# CPN60A2, Chaperonin 60 subunit alpha 2, chloroplastic, Arabidopsis thaliana [Q56XV8]

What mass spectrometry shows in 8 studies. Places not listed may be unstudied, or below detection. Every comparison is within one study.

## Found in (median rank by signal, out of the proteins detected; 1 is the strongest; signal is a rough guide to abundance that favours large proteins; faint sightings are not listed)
cell suspension culture — #2400 of 4800 (1 study)
shoot — #2300 of 3700 (1 study)
seedling — #3400 of 6100 (3 studies, 3100 to 3700)
whole plant — #6300 of 10000 (1 study)

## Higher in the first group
phosphate vs phosphate-starved — Arabidopsis thaliana suspension cell cultures — 1.8-fold (n=4)

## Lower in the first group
nitrogen starvation vs control with nitrogen — Arabidopsis thaliana Col-0 plants — 1.7-fold (n=4)